== Mus musculus Dnajc21 DnaJ homolog subfamily C member 21 ==

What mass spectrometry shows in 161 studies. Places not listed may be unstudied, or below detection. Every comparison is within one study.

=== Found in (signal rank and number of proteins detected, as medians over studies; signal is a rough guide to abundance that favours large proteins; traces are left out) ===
  mini-oocytes | no. 1000 of 6000 (1 study)
  morula | no. 1000 of 3400 (2 studies, 860 to 1200)
  MH22a cells | no. 1500 of 6300 (1 study)
  E0771 cells | no. 1600 of 6000 (1 study)
  CGR8 cells | no. 1600 of 6000 (1 study)
  blastocyst | no. 1700 of 5100 (2 studies, 1100 to 2300)
  embryonic stem cells | no. 1900 of 5000 (24 studies, middle half 1400 to 2200)
  spermatocytes | no. 2400 of 7000 (1 study)
  lymph node T cells | no. 2500 of 7000 (1 study)
  pluripotent stem cells | no. 2700 of 7000 (1 study)
  activated CD4+ T cells | no. 2200 of 4600 (2 studies, 2000 to 2400)
  Th2 cells | no. 2800 of 7200 (2 studies, 2000 to 3600)
  gastruloids | no. 2300 of 5000 (1 study)
  primary myoblasts | no. 2500 of 6000 (1 study)
  Hepa 1-6 cells | no. 2200 of 4500 (1 study)
  full-grown oocytes | no. 2400 of 4200 (1 study)
  ML-1 cells | no. 3100 of 7000 (1 study)
  round spermatids | no. 3000 of 6100 (2 studies, 2700 to 3200)
  lung adenocarcinoma cells | no. 2800 of 5500 (1 study)
  induced regulatory T cells | no. 2400 of 3800 (1 study)
  Ba/F3 cells | no. 3000 of 5700 (1 study)
  pancreatic islets | no. 3700 of 8400 (3 studies, 3400 to 4000)
  NIH-3T3 cells | no. 3300 of 6800 (2 studies, 2400 to 4200)
  muscle stem cells | no. 3400 of 6900 (1 study)
  blood progenitor cells | no. 3700 of 8300 (1 study)
  Neuro-2a cells | no. 3500 of 7200 (2 studies, 3100 to 3900)
  bone marrow pro/pre-B cells | no. 2700 of 4200 (1 study)
  immortalized macrophages | no. 2900 of 4900 (1 study)
  CD8+ T cells | no. 3400 of 6800 (9 studies, middle half 2700 to 4400)
  BMA3.1A7 cells | no. 3100 of 5500 (1 study)
  neuroblastoma tumor | no. 3800 of 8200 (2 studies, 3500 to 4100)
  MutuDC cells | no. 3400 of 6400 (1 study)
  intestinal crypts | no. 2700 of 4100 (1 study)
  cytotoxic T cells | no. 3500 of 6600 (5 studies, 3400 to 4000)
  T cells | no. 3800 of 7400 (1 study)
  embryonic fibroblasts | no. 3600 of 6800 (11 studies, middle half 3100 to 4200)
  spermatogonia | no. 3800 of 7300 (1 study)
  CLU177 cells | no. 2900 of 4100 (1 study)
  pancreas | no. 3900 of 7400 (2 studies, 3900 to 4000)
  colon epithelium (Mus musculus with Citrobacter rodentium) | no. 3600 of 6300 (1 study)
  AML12 cells | no. 3400 of 5600 (2 studies, 2400 to 4400)
  immortalized bone marrow-derived macrophages | no. 3400 of 5400 (2 studies, 2600 to 4100)
  C2C12 cells | no. 3600 of 6100 (2 studies, 3400 to 3900)
  embryo | no. 3500 of 5400 (2 studies, 3400 to 3500)
  heart left ventricle | no. 3400 of 5100 (1 study)
  γδT17 cells | no. 3700 of 6100 (1 study)
  pancreatic cancer organoids | no. 3400 of 5100 (1 study)
  colon epithelial cells | no. 4100 of 7300 (2 studies, 3500 to 4600)
  IMG microglial cells | no. 4200 of 7700 (2 studies, 3400 to 5100)
  BV-2 cells | no. 3800 of 6200 (3 studies, 1700 to 4200)
  anterior presomitic mesoderm | no. 4200 of 7500 (1 study)
  head | no. 3700 of 5800 (1 study)
  posterior presomitic mesoderm | no. 4200 of 7400 (1 study)
  RAW264.7 cells | no. 3600 of 5500 (2 studies, 3100 to 4100)
  MEF cells | no. 3500 of 5100 (1 study)
  small cell lung cancer cells | no. 3700 of 5700 (1 study)
  kidney | no. 4300 of 7100 (4 studies, 3500 to 5600)
  somites | no. 4400 of 7500 (1 study)
  CD4+ T cells | no. 4300 of 7100 (5 studies, 4100 to 5100)
  testis | no. 4800 of 8500 (4 studies, 3500 to 5600)
  embryo head | no. 4500 of 7400 (1 study)
  liver | no. 4200 of 6500 (17 studies, middle half 3600 to 4800)
  activated B cells | no. 4800 of 7800 (2 studies, 4200 to 5300)
  pancreatic cancer cells | no. 4700 of 7100 (1 study)
  spinal cord stem cell cultures | no. 4900 of 7700 (1 study)
  brain | no. 6000 of 11000 (1 study)
  B16-F10 cells | no. 5000 of 7400 (1 study)
  hepatoma cells | no. 5400 of 8600 (1 study)
  bone marrow-derived macrophages | no. 5200 of 7800 (1 study)
  dorsal root ganglion | no. 5900 of 8800 (2 studies, 5300 to 6500)
  lung | no. 6700 of 9700 (1 study)

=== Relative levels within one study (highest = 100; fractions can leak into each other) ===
  blastocyst 100, morula 94, 8-cell embryo 57, 4-cell embryo 28, down to late 1-cell embryo 13
  paw skin 100, dorsal root ganglion 48, dorsal spinal cord 39, sciatic nerve 27

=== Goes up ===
  8-cell embryo vs 4-cell embryo, in mouse oocytes and preimplantation embryos: 2× (n=3)
  LPS + IL-4 stimulation vs naive, in primary B cells from mouse lymph nodes, activated in culture: 2.8× (n=3)
  activated vs naive, in primary B cells from mouse lymph nodes: 3.5× (n=3)
  LPS and IL-4 (24 h) vs naive, in CD19+ B cells sorted from lymph nodes of adult C57BL/6 mice: 3.2× (n=3)
  TLR9 ligand added vs none, in wild-type B cells stimulated with anti-IgM and anti-CD40, in splenic CD23+ B cells from mice, purified and stimulated in vitro: 1.6× (n=4)
  TLR9 ligand added vs none, in Rock1 knockout B cells stimulated with anti-IgM and anti-CD40, in splenic CD23+ B cells from mice, purified and stimulated in vitro: 1.5× (n=4)
  anti-CD40 (40 h) vs naive, in B cells purified from lymph nodes of adult C57BL/6 mice: 2.6× (n=3)
  anti-CD40 + IL-4 (40 h) vs naive, in B cells purified from lymph nodes of adult C57BL/6 mice: 4.8× (n=3)
  anti-IgM (40 h) vs naive, in B cells purified from lymph nodes of adult C57BL/6 mice: 4× (n=3)
  anti-IgM + anti-CD40 (40 h) vs naive, in B cells purified from lymph nodes of adult C57BL/6 mice: 6.2× (n=3); this study has 2 more such comparisons
  blastocyst vs full-grown oocyte, in blastocysts from C57BL/6J female x PWK/PhJ male mice, cultured in vitro from 8-cell embryos vs full-grown oocytes of C57BL/6J female mice: quantified only in Blastocyst (n=2)
  CD3/CD28 activation for 48 h vs non-stimulated, empty vector, in primary CD4+ T cells from mice transduced with an empty vector: 1.5× (n=4)
  CD3/CD28 stimulation for 48 h vs not stimulated, Foxk1 knockout, in CD8+ T cells from wild-type mice: 2.2× (n=4)
  DSS colitis day 10 vs healthy, in decellularized extracellular matrix of colon from mice: 3.2× (n=5)
  day 3 vs day 0 of reprogramming, wild-type, in mouse embryonic fibroblasts and early iPSC colonies during reprogramming with Yamanaka factors: 2.2× (n=3)
  day 3 vs day 0 of reprogramming, CYLD-deficient, in mouse embryonic fibroblasts and early iPSC colonies during reprogramming with Yamanaka factors: 2.3× (n=3)
  serum/LIF steady state vs 2iL ground state, in mouse E14Tg2a embryonic stem cells: 1.7× (n=3)
  LPS (24 h) vs untreated, in immortalized mouse macrophages (wild type): 1.8× (n=3)
  LPS (6 h) vs untreated, in MARCKS knockout cells, in immortalized mouse macrophages with CRISPR MARCKS knockout: 1.6× (n=3)
  LPS (24 h) vs untreated, in MARCKS knockout cells, in immortalized mouse macrophages with CRISPR MARCKS knockout: 2× (n=3)
  Foxn1 overexpression vs GFP control, both in hypoxia, in cultured mouse keratinocytes co-cultured with dermal fibroblasts: 1.6×
  ethanol vs untreated, in wild-type cells, in mouse kidney medullary (KM) cells: quantified only in WT EtOH (n=3)
  hepatocyte Tsc1 knockout with RagA GTP vs wild type, in livers of adult female mice after 24 h fasting: 1.3× (n=4)
  IgE and IL-33 vs untreated, in cultured primary mouse mast cells: 1.6× (n=4)
  IL-4 and IL-33 vs untreated, in cultured primary mouse mast cells: 1.6× (n=4)
  4F mini-oocytes (day 21) vs in vivo fully grown oocytes, in oocyte-like cells (mini-oocytes) induced in culture from mouse embryonic stem cells vs fully grown oocytes collected from ovaries of mice: 5.5× (n=3)
  8F mini-oocytes (day 21) vs in vivo fully grown oocytes, in oocyte-like cells (mini-oocytes) induced in culture from mouse embryonic stem cells vs fully grown oocytes collected from ovaries of mice: 4.6× (n=3)
  morula vs 8-cell embryo, in mouse oocytes and preimplantation embryos: 1.6× (n=3)
  Mettl9 knockout vs wild type, in neural stem cells differentiated in culture from mouse E14 embryonic stem cells: quantified only in Mettl9 KO (n=3)
  24 h 2D culture of primary hepatocytes vs whole liver, in primary hepatocytes isolated from liver of adult male C57BL/6NTac mice and 2D-cultured vs liver of adult male C57BL/6NTac mice: 1.8× (n=8)
  round spermatids vs late diplotene spermatocytes, in sorted male germ cells from mouse testis: 1.6× (n=3)
  zygotene vs leptotene spermatocytes, in sorted male germ cells from mouse testis: 1.7× (n=3)

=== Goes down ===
  quizartinib (24 h) vs untreated, in mouse Ba/F3 cells expressing FLT3-ITD with the insertion in the juxtamembrane domain: 1.8× (n=4)
  CYLD-deficient vs wild-type, day 3 of reprogramming, in mouse embryonic fibroblasts and early iPSC colonies during reprogramming with Yamanaka factors: 2.3× (n=3)
  CYLD-deficient vs wild-type, day 4 of reprogramming, in mouse embryonic fibroblasts and early iPSC colonies during reprogramming with Yamanaka factors: 1.8× (n=3)
  72 h vs 0 h, in mouse embryonic stem cell-derived gastruloids: 1.8× (n=3)
  96 h vs 0 h, in mouse embryonic stem cell-derived gastruloids: 2.7× (n=3)
  120 h vs 0 h, in mouse embryonic stem cell-derived gastruloids: 3× (n=3)
  6-AN/Cys@ZIF-8 (24 h) vs untreated, in mouse Hepa1-6 hepatoma cells: 1.5× (n=4)
  tirapazamine-resistant subline (kept in 5 µM tirapazamine) vs parental line, in mouse MH22a hepatoma cells: 1.7× (n=3)
  postnatal day 15 vs day 10, in oocytes isolated from mouse ovaries: 4.8× (n=6)
  cerulein-induced acute pancreatitis vs sham, in pancreas of mice: 1.6× (n=6)
  8 weeks vs 4 weeks of age, in spleen of C57BL/6J mice: 2.3× (n=10)

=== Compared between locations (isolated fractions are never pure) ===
  BFP-positive vs reporter-negative cells, in FACS-sorted cells from mouse embryonic stem cell-derived gastruloids: 2.9× higher (n=3)

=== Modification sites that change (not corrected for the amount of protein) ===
  S15 phosphorylation (E9Q8D0): HBSS starvation (1 h) vs fed DMEM, in ULK1-re-expressing cells, in ULK1/ULK2 double knockout mouse embryonic fibroblasts: 2× higher (n=5)
  S283 phosphorylation (E9Q8D0): chronic insulin vs untreated, both insulin-stimulated, in mouse 3T3-L1 adipocytes differentiated in culture: 1.9× higher (n=4)
  S283 phosphorylation (E9Q8D0): chronic insulin vs untreated, both unstimulated, in mouse 3T3-L1 adipocytes differentiated in culture: 1.9× higher (n=4)
  S283 phosphorylation (E9Q8D0): 450 mOsm/l medium vs 350 mOsm/l control, both at 37 °C, in quiescent primary lung fibroblasts from mice, grown to confluence in culture: 1.3× higher (n=2)
  S283 phosphorylation (E9Q8D0): 32 °C vs 37 °C, both in 350 mOsm/l medium, in quiescent primary lung fibroblasts from mice, grown to confluence in culture: 1.7× higher (n=2)
  S370 phosphorylation (E9Q8D0): 32 °C vs 37 °C, both in 350 mOsm/l medium, in quiescent primary lung fibroblasts from mice, grown to confluence in culture: 1.4× higher (n=2)